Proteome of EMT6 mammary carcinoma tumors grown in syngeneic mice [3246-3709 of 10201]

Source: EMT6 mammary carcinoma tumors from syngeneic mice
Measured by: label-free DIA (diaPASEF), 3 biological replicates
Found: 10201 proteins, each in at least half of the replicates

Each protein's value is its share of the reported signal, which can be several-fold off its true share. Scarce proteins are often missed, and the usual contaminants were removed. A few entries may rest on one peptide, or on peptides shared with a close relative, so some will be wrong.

Zswim8; 31 ppm
Agrn; 31 ppm
Exosc7; 31 ppm
Phip; 31 ppm
Spats2; 31 ppm
Nrp2; 31 ppm
Mpc1; 31 ppm
Tlr13; 31 ppm
Tmem161b; 31 ppm
Pcyt2; 31 ppm
Zfpl1; 31 ppm
Lmbrd1; 31 ppm
Specc1; 31 ppm
Sumo1; 31 ppm
Cc2d1b; 31 ppm
Gamt; 31 ppm
Ift74; 31 ppm
Emb; 31 ppm
Myh7; 31 ppm
Naaa; 31 ppm
Ano10; 31 ppm
Mrpl37; 31 ppm
Il1rap; 31 ppm
Rab34; 31 ppm
Lzic; 31 ppm
Smpd4; 31 ppm
Exoc7; 31 ppm
Ig heavy chain V region AC38 205.12 (P06330); 31 ppm
Slc44a2; 31 ppm
Cdc42bpa; 31 ppm
Rhoq; 31 ppm
Cpxm1; 31 ppm
Man2b2; 31 ppm
Ints1; 31 ppm
Dhx8; 31 ppm
Cpsf4; 31 ppm
Mpeg1; 31 ppm
Xxylt1; 31 ppm
Znf622; 31 ppm
Ca5b; 31 ppm
Ephb2; 31 ppm
Med21; 31 ppm
Bet1; 31 ppm
Pals2; 31 ppm
Mrpl24; 31 ppm
Cul4b; 31 ppm
Vps16; 31 ppm
Ccr1; 31 ppm
Camk4; 31 ppm
Hax1; 31 ppm
Trappc1; 31 ppm
Grsf1; 31 ppm
Exoc3; 31 ppm
Them6; 31 ppm
Ufsp2; 30 ppm
Myo6; 30 ppm
Aldh5a1; 30 ppm
Kif2c; 30 ppm
Tmem161a; 30 ppm
Poglut1; 30 ppm
Tmx2; 30 ppm
Ppig; 30 ppm
Eif2b4; 30 ppm
Dpf2; 30 ppm
Akt1; 30 ppm
Vhl; 30 ppm
Prpf31; 30 ppm
Mapkapk2; 30 ppm
Phax; 30 ppm
Ccdc25; 30 ppm
Synj2bp; 30 ppm
Rnf121; 30 ppm
Dnph1; 30 ppm
Mrpl23; 30 ppm
Nck1; 30 ppm
Trmt2a; 30 ppm
Apaf1; 30 ppm
Sod3; 30 ppm
Cdk5rap3; 30 ppm
Gipc1; 30 ppm
Alox5; 30 ppm
Slc33a1; 30 ppm
Dlgap4; 30 ppm
Ddx54; 30 ppm
Naa35; 30 ppm
Pin1; 30 ppm
Adgrf5; 30 ppm
Ikbkb; 30 ppm
Gpld1; 30 ppm
Pik3c2a; 30 ppm
Vma22; 30 ppm
Eng; 30 ppm
Srrm2; 30 ppm
Dctn6; 30 ppm
Oxa1l; 30 ppm
Nop14; 30 ppm
Ube2d1; 30 ppm
Plcg1; 30 ppm
Ube2o; 30 ppm
Tmem30a; 30 ppm
Nub1; 30 ppm
Tor1a; 30 ppm
Chchd6; 30 ppm
Mrpl39; 30 ppm
Ptges2; 30 ppm
Cfl2; 30 ppm
Spp1; 30 ppm
Carhsp1; 30 ppm
Gpsm3; 30 ppm
Dhx29; 30 ppm
Card19; 30 ppm
Vps45; 30 ppm
Ube2c; 30 ppm
Lclat1; 30 ppm
Stambpl1; 30 ppm
Dnm1; 30 ppm
Agpat5; 30 ppm
Tbc1d1; 30 ppm
Slc39a14; 30 ppm
Abcb10; 30 ppm
Enoph1; 30 ppm
Mrps18b; 30 ppm
Prrc1; 30 ppm
Vps4a; 30 ppm
Cox20; 30 ppm
Osgep; 30 ppm
Ppwd1; 30 ppm
Tsfm; 30 ppm
Ube4b; 30 ppm
Micu1; 30 ppm
Parp3; 29 ppm
Sppl2a; 29 ppm
Stk10; 29 ppm
Protein C19orf12 homolog (Q8WUR0); 29 ppm
Prp4k; 29 ppm
Vps51; 29 ppm
Ttc1; 29 ppm
Jmjd6; 29 ppm
Ppp2r1b; 29 ppm
Syap1; 29 ppm
Ig kappa chain V-IV region S107B (P01680); 29 ppm
Washc1; 29 ppm
Angptl2; 29 ppm
Scyl2; 29 ppm
Trmt1; 29 ppm
Git1; 29 ppm
Stambp; 29 ppm
Stard3nl; 29 ppm
Crnkl1; 29 ppm
Adprh; 29 ppm
Use1; 29 ppm
Uncharacterized protein C1orf198 homolog (Q8C3W1); 29 ppm
Adat1; 29 ppm
Otud4; 29 ppm
Yy1; 29 ppm
Zcchc9; 29 ppm
Parp14; 29 ppm
Pex5; 29 ppm
Snx4; 29 ppm
Abcc3; 29 ppm
Gale; 29 ppm
Amacr; 29 ppm
Agpat3; 29 ppm
Ptgr3; 29 ppm
Atp9b; 29 ppm
Abraxas2; 29 ppm
Ppp4r3a; 29 ppm
Srbd1; 29 ppm
Abcd4; 29 ppm
Rpap3; 29 ppm
Ppcs; 29 ppm
Acox1; 29 ppm
Wdr45b; 29 ppm
Gfer; 29 ppm
Cops7b; 29 ppm
Cog7; 29 ppm
Slc1a4; 29 ppm
Frmd8; 29 ppm
Cd276; 29 ppm
Ddrgk1; 29 ppm
Isca2; 29 ppm
Prrc2a; 29 ppm
Nme3; 29 ppm
Pola1; 29 ppm
Nol10; 29 ppm
Dhrs7; 29 ppm
Wdr48; 29 ppm
Emg1; 29 ppm
Pik3r4; 28 ppm
Pml; 28 ppm
Bola2; 28 ppm
Fndc3b; 28 ppm
P3h2; 28 ppm
Fam114a2; 28 ppm
Cdc42ep1; 28 ppm
Tmem65; 28 ppm
Ppp2r5c; 28 ppm
Mrpl28; 28 ppm
Fkbp15; 28 ppm
Mtnd4; 28 ppm
Vps39; 28 ppm
Brd4; 28 ppm
H2-DMb1; 28 ppm
Nacc1; 28 ppm
Mrps25; 28 ppm
Ppp6r1; 28 ppm
Srpk1; 28 ppm
Gss; 28 ppm
Tollip; 28 ppm
Hddc2; 28 ppm
Prkar2b; 28 ppm
Mrpl18; 28 ppm
Ca1; 28 ppm
Robo1; 28 ppm
Lrp4; 28 ppm
Pspc1; 28 ppm
Aarsd1; 28 ppm
Itfg1; 28 ppm
Exoc1; 28 ppm
Dpp9; 28 ppm
Golt1b; 28 ppm
Coq7; 28 ppm
Fosl2; 28 ppm
Cdkn2aip; 28 ppm
Fto; 28 ppm
Pbxip1; 28 ppm
Setd7; 28 ppm
Lsm5; 28 ppm
Wrnip1; 28 ppm
Pygl; 28 ppm
Sun1; 28 ppm
Man1a1; 28 ppm
Mki67; 28 ppm
Itga1; 28 ppm
Mtpap; 28 ppm
Wdr18; 28 ppm
Dock8; 28 ppm
Ddah1; 28 ppm
Ash2l; 28 ppm
Nudcd3; 28 ppm
Son; 28 ppm
Dimt1; 28 ppm
Ccdc6; 28 ppm
Slfn8; 28 ppm
Ptp4a2; 28 ppm
Pym1; 28 ppm
Tut7; 28 ppm
Rps6ka4; 28 ppm
Exosc8; 28 ppm
Znrd2; 28 ppm
Ca6; 28 ppm
Olfml3; 28 ppm
Tbk1; 27 ppm
Gca; 27 ppm
Gimap4; 27 ppm
Rcor1; 27 ppm
Fgr; 27 ppm
Tekt4; 27 ppm
Lyrm2; 27 ppm
Elp2; 27 ppm
Otulin; 27 ppm
Serpine1; 27 ppm
Tmem263; 27 ppm
Rabac1; 27 ppm
Nhej1; 27 ppm
Uhrf2; 27 ppm
Mre11; 27 ppm
Gnl3; 27 ppm
Gphn; 27 ppm
Uck2; 27 ppm
Lgals8; 27 ppm
Ehbp1l1; 27 ppm
Dip2b; 27 ppm
Cbx5; 27 ppm
Msra; 27 ppm
Impdh1; 27 ppm
Apom; 27 ppm
Nfic; 27 ppm
Enah; 27 ppm
Ipo11; 27 ppm
Cog5; 27 ppm
Apeh; 27 ppm
Tmem9b; 27 ppm
Gemin5; 27 ppm
Abcf3; 27 ppm
Mtmr2; 27 ppm
Tmem106a; 27 ppm
Rars2; 27 ppm
Adgre5; 27 ppm
Uprt; 27 ppm
Mrps18a; 27 ppm
Ppan; 27 ppm
Chtop; 27 ppm
Rbbp5; 27 ppm
Slc25a40; 27 ppm
App; 27 ppm
Nsun5; 27 ppm
Nars2; 27 ppm
Adamts16; 27 ppm
Pacsin3; 27 ppm
Ppfibp2; 27 ppm
Aqr; 27 ppm
Babam2; 27 ppm
Nop16; 27 ppm
Myl4; 27 ppm
Atl2; 27 ppm
Fadd; 26 ppm
Mrpl15; 26 ppm
Cdk9; 26 ppm
Cog4; 26 ppm
Farp1; 26 ppm
Rpp30; 26 ppm
Clgn; 26 ppm
Pip5k1a; 26 ppm
Eed; 26 ppm
Trim33; 26 ppm
Cux1; 26 ppm
Ltb4r; 26 ppm
Thoc5; 26 ppm
Arhgap29; 26 ppm
Syvn1; 26 ppm
Pald1; 26 ppm
Polr2j; 26 ppm
Trim56; 26 ppm
Efr3a; 26 ppm
Rbsn; 26 ppm
Anapc1; 26 ppm
Rab12; 26 ppm
Ptma; 26 ppm
Nt5c3a; 26 ppm
Vps35l; 26 ppm
Cpb2; 26 ppm
Ccdc93; 26 ppm
Cd38; 26 ppm
Trio; 26 ppm
Ig heavy chain V-III region HPC76 (P01804); 26 ppm
Pecr; 26 ppm
Asap1; 26 ppm
Gtf2f1; 26 ppm
Pbk; 26 ppm
Tgtp2/Tgtp1; 26 ppm
Glmn; 26 ppm
Rabep2; 26 ppm
Rragc; 26 ppm
Fau; 26 ppm
Drap1; 26 ppm
Lrrfip2; 26 ppm
Wdr82; 26 ppm
Ppie; 26 ppm
Timm9; 26 ppm
Znf330; 26 ppm
Rrm2; 26 ppm
Nrf1; 26 ppm
Ctdnep1; 26 ppm
Axl; 26 ppm
F10; 26 ppm
Carmil3; 26 ppm
Psmb7; 26 ppm
Slc35e1; 26 ppm
Pcbd2; 26 ppm
Ndc1; 26 ppm
Fip1l1; 26 ppm
Icam1; 26 ppm
Txn2; 26 ppm
Ppp2r5a; 26 ppm
Rfc3; 26 ppm
Dctpp1; 26 ppm
Reep4; 26 ppm
Psme4; 26 ppm
Met; 26 ppm
Cnot9; 26 ppm
Ldhb; 26 ppm
FRRS1; 26 ppm
Emc10; 26 ppm
Specc1l; 26 ppm
Ccdc22; 26 ppm
IntS13; 26 ppm
Kdelr3; 26 ppm
Bag1; 26 ppm
Nle1; 26 ppm
Tbrg4; 26 ppm
Usp8; 26 ppm
Cstf1; 26 ppm
Keap1; 26 ppm
Phactr4; 26 ppm
Tom1; 26 ppm
Ube2r2; 26 ppm
Tmem168; 26 ppm
Hmga2; 26 ppm
Mup18/Mup6/Mup11; 26 ppm
Rasa4; 25 ppm
Taok3; 25 ppm
Dpcd; 25 ppm
Tns1; 25 ppm
Serpina1e; 25 ppm
Cmc1; 25 ppm
Rpa2; 25 ppm
Prrc2c; 25 ppm
Prnp; 25 ppm
Ig kappa chain V-V region HP 124E1 (P01647); 25 ppm
Cd9; 25 ppm
Uncharacterized protein FLJ45252 homolog (Q6PIU9); 25 ppm
Proz; 25 ppm
Afg2a; 25 ppm
Slc39a7; 25 ppm
Sirt2; 25 ppm
Ndrg3; 25 ppm
Rap2c; 25 ppm
Lztfl1; 25 ppm
Glipr1; 25 ppm
Mtmr6; 25 ppm
Slc43a2; 25 ppm
Pfkfb4; 25 ppm
Camk1; 25 ppm
Smad4; 25 ppm
Lig1; 25 ppm
Cd69; 25 ppm
Cbr4; 25 ppm
Agt; 25 ppm
Parn; 25 ppm
Psenen; 25 ppm
Pde12; 25 ppm
Alg2; 25 ppm
Cdc123; 25 ppm
Eif3j1; 25 ppm
Otulinl; 25 ppm
Ube2e3; 25 ppm
Ly6c1; 25 ppm
Smpd2; 25 ppm
Cog2; 25 ppm
Ifih1; 25 ppm
Gpr107; 25 ppm
Mospd2; 25 ppm
Ube2g2; 25 ppm
Zc3h15; 25 ppm
Il4i1; 25 ppm
Rbm5; 25 ppm
B3gat3; 25 ppm
Mt1; 25 ppm
Pcid2; 25 ppm
Trpv2; 25 ppm
Ckm; 25 ppm
Serpina1d; 25 ppm
Sbf1; 25 ppm
Ccs; 25 ppm
Slc39a1; 25 ppm
Shfl; 25 ppm
Zbtb8os; 25 ppm
Gatad2b; 25 ppm
Rbm4; 25 ppm
Afdn; 25 ppm
Tbxas1; 25 ppm
Mtr; 25 ppm
Pola2; 25 ppm
Tor1b; 25 ppm
Ttc28; 25 ppm
Dera; 25 ppm
Rap2b; 25 ppm
Eif4a2; 25 ppm
Mfsd5; 25 ppm
Supv3l1; 25 ppm
Gtf3c1; 25 ppm
Arhgap45; 25 ppm
Nherf2; 25 ppm